Peptide chain release factor 2 (prfB) in Pseudomonas putida

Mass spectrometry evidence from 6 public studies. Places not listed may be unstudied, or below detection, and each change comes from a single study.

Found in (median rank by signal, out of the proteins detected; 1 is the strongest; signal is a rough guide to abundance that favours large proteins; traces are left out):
• cultured cells	no. 490 of 2400 (6 studies, 260 to 550)

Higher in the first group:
• Pseudomonas putida KT2440 CRISPRi strains engineered for isoprenol production | CRISPRi PP_0368+PP_0751+PP_4189 vs control strain | 1.5x (n=3)

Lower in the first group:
• Pseudomonas putida KT2440 CRISPRi strains engineered for isoprenol production | CRISPRi PP_0813+PP_0814+PP_0815 vs control strain | 1.6x (n=3)